## CORO1A (Coronin) in Equus caballus [A0A9L0R8Q7]

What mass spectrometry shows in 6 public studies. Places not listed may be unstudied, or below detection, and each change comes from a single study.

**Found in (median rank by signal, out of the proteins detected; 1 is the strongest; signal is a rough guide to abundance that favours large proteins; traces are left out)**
synovial fluid  #310 of 670 (1 study)
endometrium  #770 of 2000 (1 study)
common digital extensor tendon  #1700 of 3800 (1 study)
left atrium  #1600 of 3100 (3 studies, 810 to 2500)
right atrium  #2000 of 3900 (2 studies, 1600 to 2300)
superficial digital flexor tendon  #2100 of 4600 (1 study)
right ventricle  #2200 of 4600 (1 study)
left ventricle  #2000 of 3600 (2 studies, 1800 to 2200)
deep digital flexor tendon  #2400 of 3900 (1 study)